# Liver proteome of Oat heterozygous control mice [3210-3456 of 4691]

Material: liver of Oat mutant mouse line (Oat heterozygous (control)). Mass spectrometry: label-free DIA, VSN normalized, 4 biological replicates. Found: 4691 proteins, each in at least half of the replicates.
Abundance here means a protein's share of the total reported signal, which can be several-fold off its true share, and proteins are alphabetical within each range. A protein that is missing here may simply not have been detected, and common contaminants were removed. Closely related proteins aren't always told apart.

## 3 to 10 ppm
Protein ABHD15 (Abhd15) [Q5F2F2]; 1-acylglycerol-3-phosphate O-acyltransferase ABHD5 (Abhd5) [Q9DBL9]; Acyl-Coenzyme A dehydrogenase family, member 12 (Acad12) [D3Z7X0]; Lysosomal acid phosphatase (Acp2) [P24638]; Uncharacterized aarF domain-containing protein kinase 5 (Adck5) [Q80V03]; RAC-alpha serine/threonine-protein kinase (Akt1) [P31750]; N-acetylglucosamine-6-phosphate deacetylase (Amdhd2) [Q8JZV7]; Anoctamin-10 (Ano10) [Q8BH79]; AT-rich interactive domain-containing protein 1A (Arid1a) [A2BH40]; ADP-ribosylation factor-like protein 8A (Arl8a) [Q8VEH3]; Isoaspartyl peptidase/L-asparaginase (Asrgl1) [Q8C0M9]; Arginyl-tRNA--protein transferase 1 (Ate1) [Q9Z2A5]; Beta-1,4 N-acetylgalactosaminyltransferase 1 (B4galnt1) [Q09200]; Bile acid-CoA:amino acid N-acyltransferase (Baat) [Q91X34]; Bcl2-associated agonist of cell death (Bad) [Q61337].
BAG family molecular chaperone regulator 1 (Bag1) [Q60739]; BAG family molecular chaperone regulator 3 (Bag3) [Q9JLV1]; Bcl-2 homologous antagonist/killer (Bak1) [O08734]; Tyrosine-protein kinase BAZ1B (Baz1b) [Q9Z277]; BRCA2 and CDKN1A-interacting protein (Bccip) [Q9CWI3]; BH3-interacting domain death agonist (Bid) [P70444]; Bridging integrator 2 (Bin2) [D3Z6Q9]; BMP-2-inducible protein kinase (Bmp2k) [Q91Z96]; Protein BRICK1 (Brk1) [Q91VR8]; eIF5-mimic protein 1 (Bzw2) [Q91VK1]; Complement component C8 alpha chain (C8a) [Q8K182]; Carnosine N-methyltransferase (Carnmt1) [Q80UY1]; Caspase-7 (Casp7) [P97864]; Coiled-coil domain-containing protein 90B, mitochondrial (Ccdc90b) [Q8C3X2]; Cadherin-5 (Cdh5) [P55284].
Cyclin-dependent kinase 2 (Cdk2) [P97377]; Cyclin-dependent kinase inhibitor 1C (Cdkn1c) [P49919]; Centromere protein V (Cenpv) [Q9CXS4]; Chromatin target of PRMT1 protein (Chtop) [Q9CY57]; Calcium-activated chloride channel regulator 3A-1 (Clca3a1) [Q9QX15]; Clusterin (Clu) [Q06890]; UMP-CMP kinase 2, mitochondrial (Cmpk2) [Q3U5Q7]; Cap-specific mRNA (nucleoside-2'-O-)-methyltransferase 1 (Cmtr1) [Q9DBC3]; Protein canopy homolog 3 (Cnpy3) [Q9DAU1]; Cytochrome c oxidase assembly factor 7 (Coa7) [Q921H9]; Conserved oligomeric Golgi complex subunit 7 (Cog7) [Q3UM29]; COMM domain-containing protein 9 (Commd9) [Q8K2Q0]; Catechol O-methyltransferase domain-containing protein 1 (Comtd1) [Q8BIG7]; NADPH-dependent 3-demethoxyubiquinone 3-hydroxylase, mitochondrial (Coq7) [P97478]; Crooked neck-like protein 1 (Crnkl1) [P63154].
Beta-catenin-like protein 1 (Ctnnbl1) [Q9CWL8]; CTP synthase 1 (Ctps1) [P70698]; Spliceosome-associated protein CWC27 homolog (Cwc27) [Q3TKY6]; Cytochrome b-245 chaperone 1 (Cybc1) [Q3TYS2]; Steroid 17-alpha-hydroxylase/17,20 lyase (Cyp17a1) [P27786]; Drebrin (Dbn1) [Q9QXS6]; ATP-dependent RNA helicase DDX19A (Ddx19a) [Q61655]; DENN domain-containing protein 1A (Dennd1a) [Q8K382]; DEAH (Asp-Glu-Ala-His) box polypeptide 16 (Dhx16) [G3X8X0]; DnaJ homolog subfamily C member 10 (Dnajc10) [Q9DC23]; DnaJ homolog subfamily C member 5 (Dnajc5) [P60904]; Dynamin-1 (Dnm1) [P39053]; Diphthine methyl ester synthase (Dph5) [Q9CWQ0]; Dipeptidyl peptidase 9 (Dpp9) [Q8BVG4]; Dr1-associated corepressor (Drap1) [Q9D6N5].
Desmoplakin (Dsp) [E9Q557]; D-aminoacyl-tRNA deacylase 1 (Dtd1) [Q9DD18]; Dual specificity protein phosphatase 23 (Dusp23) [Q6NT99]; Engulfment and cell motility protein 2 (Elmo2) [Q8BHL5]; Engulfment and cell motility protein 3 (Elmo3) [Q8BYZ7]; Cytosolic endo-beta-N-acetylglucosaminidase (Engase) [Q8BX80]; Exocyst complex component 3 (Exoc3) [Q6KAR6]; Exosome complex component CSL4 (Exosc1) [Q9DAA6]; Exosome complex component RRP45 (Exosc9) [Q9JHI7]; Junctional adhesion molecule A (F11r) [O88792]; FAS-associated factor 1 (Faf1) [P54731]; FYVE, RhoGEF and PH domain-containing protein 6 (Fgd6) [Q69ZL1]; Fibroblast growth factor 1 (Fgf1) [P61148]; Peptidyl-prolyl cis-trans isomerase FKBP9 (Fkbp9) [Q9Z247]; Fibronectin type III domain-containing protein 3B (Fndc3b) [Q6NWW9].
Tyrosine-protein kinase Fyn (Fyn) [P39688]; Cyclin-G-associated kinase (Gak) [Q99KY4]; Polypeptide N-acetylgalactosaminyltransferase 1 (Galnt1) [O08912]; Transcriptional repressor p66-beta (Gatad2b) [Q8VHR5]; Guanylate-binding protein 6 (Gbp6) [A0A0G2JDV3]; Growth hormone-inducible transmembrane protein (Ghitm) [Q91VC9]; Glucose-induced degradation protein 8 homolog (Gid8) [Q9D7M1]; PDZ domain-containing protein GIPC1 (Gipc1) [Q9Z0G0]; Guanine nucleotide-binding protein-like 1 (Gnl1) [P36916]; N-acetylglucosamine-6-sulfatase (Gns) [Q8BFR4]; Glycerol-3-phosphate acyltransferase 4 (Gpat4) [Q8K2C8]; G protein-regulated inducer of neurite outgrowth 3 (Gprin3) [Q8BWS5]; General transcription factor IIH subunit 4 (Gtf2h4) [O70422]; Homocysteine-responsive endoplasmic reticulum-resident ubiquitin-like domain member 1 protein (Herpud1) [Q9JJK5]; Huntingtin-interacting protein 1 (Hip1) [Q8VD75].
Hexokinase-3 (Hk3) [Q3TRM8]; Heterogeneous nuclear ribonucleoprotein H2 (Hnrnph2) [P70333]; Huntingtin (Htt) [P42859]; Probable gluconokinase (Idnk) [Q8R0J8]; Insulin-like growth factor 2 mRNA-binding protein 1 (Igf2bp1) [O88477]; Inosine-5'-monophosphate dehydrogenase 1 (Impdh1) [P50096]; Integrator complex subunit 5 (Ints5) [Q8CHT3]; Interferon regulatory factor 3 (Irf3) [P70671]; Immunity-related GTPase family Q protein (Irgq) [Q8VIM9]; Integrin alpha-6 (Itga6) [Q61739]; Inositol 1,4,5-trisphosphate-gated calcium channel ITPR3 (Itpr3) [P70227]; Importin subunit alpha-3 (Kpna4) [O35343]; Importin subunit alpha-7 (Kpna6) [O35345]; Lipopolysaccharide-binding protein (Lbp) [Q61805]; Lipid droplet-associated hydrolase (Ldah) [Q8BVA5].
LEM domain-containing protein 2 (Lemd2) [Q6DVA0]; G-protein coupled receptor-associated protein LMBRD2 (Lmbrd2) [Q8C561]; Lipase maturation factor 1 (Lmf1) [Q3U3R4]; Lymphocyte antigen 75 (Ly75) [Q60767]; Cell growth-regulating nucleolar protein (Lyar) [Q08288]; Leucine zipper transcription factor-like protein 1 (Lztfl1) [Q9JHQ5]; Serine/threonine-protein kinase MARK2 (Mark2) [Q05512]; Methyl-CpG-binding protein 2 (Mecp2) [Q9Z2D6]; Microfibrillar-associated protein 1A (Mfap1a) [C0HKD8]; Carbohydrate-responsive element-binding protein (Mlxipl) [Q99MZ3]; Large ribosomal subunit protein uL10m (Mrpl10) [Q3TBW2]; Large ribosomal subunit protein uL3m (Mrpl3) [Q99N95]; Large ribosomal subunit protein mL66 (Mrps18a) [Q99N85]; Small ribosomal subunit protein mS26 (Mrps26) [Q80ZS3]; 5-formyltetrahydrofolate cyclo-ligase (Mthfsl) [L7N466].
Translation initiation factor IF-2, mitochondrial (Mtif2) [Q91YJ5]; Multivesicular body subunit 12A (Mvb12a) [Q78HU3]; N-alpha-acetyltransferase 35, NatC auxiliary subunit (Naa35) [Q6PHQ8]; N-acetyltransferase family 8 member 2 (Nat8f2) [Q8CHQ9]; Adaptin ear-binding coat-associated protein 2 (Necap2) [Q9D1J1]; E3 ubiquitin-protein ligase NEDD4-like (Nedd4l) [Q8CFI0]; Sialidase-1 (Neu1) [O35657]; Nuclear factor NF-kappa-B p105 subunit (Nfkb1) [P25799]; Ephexin-1 (Ngef) [Q8CHT1]; NHL repeat-containing protein 2 (Nhlrc2) [Q8BZW8]; NHL repeat-containing protein 3 (Nhlrc3) [Q8CCH2]; NAD(P)H dehydrogenase [quinone] 1 (Nqo1) [Q64669]; NEDD8 ultimate buster 1 (Nub1) [P54729]; Nuclear pore complex protein Nup160 (Nup160) [Q9Z0W3]; Nucleoporin NUP35 (Nup35) [Q8R4R6].
Nuclear transport factor 2 (Nutf2) [P61971]; Nuclear valosin-containing protein-like (Nvl) [Q9DBY8]; Optineurin (Optn) [Q8K3K8]; Oxysterol-binding protein-related protein 8 (Osbpl8) [B9EJ86]; OTU domain-containing protein 4 (Otud4) [B2RRE7]; Succinyl-CoA:3-ketoacid coenzyme A transferase 1, mitochondrial (Oxct1) [Q9D0K2]; Ig gamma-3 chain C region (P03987); RNA polymerase II-associated factor 1 homolog (Paf1) [Q8K2T8]; Probable proline--tRNA ligase, mitochondrial (Pars2) [Q8CFI5]; Beta-parvin (Parvb) [Q9ES46]; Protein RRP5 homolog (Pdcd11) [Q6NS46]; cGMP-dependent 3',5'-cyclic phosphodiesterase (Pde2a) [Q922S4]; [Pyruvate dehydrogenase (acetyl-transferring)] kinase isozyme 4, mitochondrial (Pdk4) [O70571]; Sister chromatid cohesion protein PDS5 homolog A (Pds5a) [Q6A026]; Protein pelota homolog (Pelo) [Q80X73].
Peroxisome assembly protein 26 (Pex26) [Q8BGI5]; Phosphatidylinositol 4-kinase alpha (Pi4ka) [E9Q3L2]; GPI-anchor transamidase component PIGT (Pigt) [Q8BXQ2]; Phosphatidylinositol 5-phosphate 4-kinase type-2 beta (Pip4k2b) [Q80XI4]; 1-phosphatidylinositol 4,5-bisphosphate phosphodiesterase beta-3 (Plcb3) [P51432]; Calcium-independent phospholipase A2-gamma (Pnpla8) [Q8K1N1]; DNA polymerase delta subunit 2 (Pold2) [O35654]; DNA-directed RNA polymerase II subunit RPB1 (Polr2a) [P08775]; Inositol hexakisphosphate and diphosphoinositol-pentakisphosphate kinase 2 (Ppip5k2) [Q6ZQB6]; Serine/threonine-protein phosphatase 2A 56 kDa regulatory subunit (Ppp2r5d) [Q7TNL5]; cAMP-dependent protein kinase catalytic subunit beta (Prkacb) [P68181]; Prospero homeobox protein 1 (Prox1) [P48437]; U4/U6 small nuclear ribonucleoprotein Prp31 (Prpf31) [Q8CCF0]; Presenilin-2 (Psen2) [Q61144]; Proteasome assembly chaperone 3 (Psmg3) [Q9CZH3].
Inactive tyrosine-protein kinase 7 (Ptk7) [Q8BKG3]; Pseudouridylate synthase 1 homolog (Pus1) [Q9WU56]; Periodic tryptophan protein 1 homolog (Pwp1) [Q99LL5]; Paxillin (Pxn) [Q8VI36]; UPF0598 protein C8orf82 homolog (Q8VE95); Ras-related protein Rab-11A (Rab11a) [P62492]; Ras-related protein Rab-17 (Rab17) [P35292]; Ras-related protein Rab-4A (Rab4a) [P56371]; Ras-related protein Rap-2b (Rap2b) [P61226]; RNA-binding protein with multiple splicing 2 (Rbpms2) [Q8VC52]; Reticulocalbin-3 (Rcn3) [Q8BH97]; Reticulophagy regulator 2 (Retreg2) [Q6NS82]; E3 ubiquitin-protein ligase BRE1B (Rnf40) [Q3U319]; Ribonucleoside-diphosphate reductase subunit M2 (Rrm2) [P11157]; RRP12-like protein (Rrp12) [Q6P5B0].
Remodeling and spacing factor 1 (Rsf1) [E9PWW9]; Serine/Arginine-related protein 53 (Rsrc1) [Q9DBU6]; RWD domain-containing protein 1 (Rwdd1) [Q9CQK7]; Retinoic acid receptor RXR-alpha (Rxra) [P28700]; Scaffold attachment factor B2 (Safb2) [Q80YR5]; Small COPII coat GTPase SAR1A (Sar1a) [P36536]; Secretory carrier-associated membrane protein 1 (Scamp1) [Q8K021]; Sec1 family domain-containing protein 2 (Scfd2) [Q8BTY8]; Epimerase family protein SDR39U1 (Sdr39u1) [Q5M8N4]; Septin-6 (Septin6) [Q9R1T4]; Septin-8 (Septin8) [Q8CHH9]; Corticosteroid-binding globulin (Serpina6) [Q06770]; Splicing factor 3B subunit 6 (Sf3b6) [P59708]; Endophilin-B1 (Sh3glb1) [Q9JK48]; Protein Shroom1 (Shroom1) [Q5SX79].
Sodium-dependent phosphate transport protein 3 (Slc17a2) [Q5SZA1]; Solute carrier family 22 member 7 (Slc22a7) [Q91WU2]; Solute carrier family 25 member 16 (Slc25a16) [Q8C0K5]; Solute carrier family 35 member B1 (Slc35b1) [P97858]; Large neutral amino acids transporter small subunit 3 (Slc43a1) [Q8BSM7]; Sphingomyelin phosphodiesterase 4 (Smpd4) [Q6ZPR5]; Vacuolar-sorting protein SNF8 (Snf8) [Q9CZ28]; Sorting nexin-27 (Snx27) [Q3UHD6]; Sperm-associated antigen 7 (Spag7) [Q7TNE3]; Serine racemase (Srr) [Q9QZX7]; Beta-galactoside alpha-2,6-sialyltransferase 1 (St6gal1) [Q64685]; Stabilin-1 (Stab1) [Q8R4Y4]; Syntaxin-4 (Stx4) [P70452]; Succinyl-CoA:glutarate CoA-transferase (Sugct) [Q7TNE1]; Tyrosine-protein kinase SYK (Syk) [P48025].
Antigen peptide transporter 1 (Tap1) [P21958]; Tapasin-related protein (Tapbpl) [Q8VD31]; TBC1 domain family member 22A (Tbc1d22a) [Q8R5A6]; Tudor and KH domain-containing protein (Tdrkh) [Q80VL1]; THO complex subunit 2 (Thoc2) [B1AZI6]; Calcium load-activated calcium channel (Tmco1) [Q921L3]; Transmembrane protein 126A (Tmem126a) [Q9D8Y1]; Transmembrane protein 53 (Tmem53) [Q9D0Z3]; Tumor necrosis factor alpha-induced protein 2 (Tnfaip2) [Q61333]; Tumor necrosis factor alpha-induced protein 8-like protein 2 (Tnfaip8l2) [Q9D8Y7]; DNA topoisomerase 2-beta (Top2b) [Q64511]; Torsin-1A (Tor1a) [Q9ER39]; EKC/KEOPS complex subunit Tp53rkb (Tp53rkb) [Q99PW4]; Thiamine pyrophosphokinase 1 (Tpk1) [Q9R0M5]; Tumor necrosis factor receptor type 1-associated DEATH domain protein (Tradd) [Q3U0V2].
Pre-rRNA-processing protein TSR1 homolog (Tsr1) [Q5SWD9]; Thioredoxin domain-containing protein 9 (Txndc9) [Q9CQ79]; Peroxisomal leader peptide-processing protease (Tysnd1) [Q9DBA6]; UBX domain-containing protein 4 (Ubxn4) [Q8VCH8]; Protein unc-119 homolog A (Unc119) [Q9Z2R6]; Vacuolar protein sorting-associated protein 11 homolog (Vps11) [Q91W86]; Vacuolar protein sorting-associated protein 16 homolog (Vps16) [Q920Q4]; Vacuolar protein sorting-associated protein 51 homolog (Vps51) [Q3UVL4]; Vacuolar protein sorting-associated protein VTA1 homolog (Vta1) [Q9CR26]; WD repeat-containing protein 48 (Wdr48) [Q8BH57]; WD repeat-containing protein 81 (Wdr81) [Q5ND34]; WD repeat domain phosphoinositide-interacting protein 2 (Wipi2) [Q80W47]; ATPase WRNIP1 (Wrnip1) [Q91XU0]; Pre-mRNA-splicing regulator WTAP (Wtap) [Q9ER69]; Transcriptional coactivator YAP1 (Yap1) [P46938].
Protein YIF1A (Yif1a) [Q91XB7]; Transcriptional repressor protein YY1 (Yy1) [Q00899]; DBIRD complex subunit ZNF326 (Znf326) [O88291]; E3 ubiquitin-protein ligase ZNF598 (Znf598) [Q80YR4]; Zinc-regulated GTPase metalloprotein activator 1 (Zng1) [Q8VEH6]; Centromere/kinetochore protein zw10 homolog (Zw10) [O54692]; Zyxin (Zyx) [Q62523].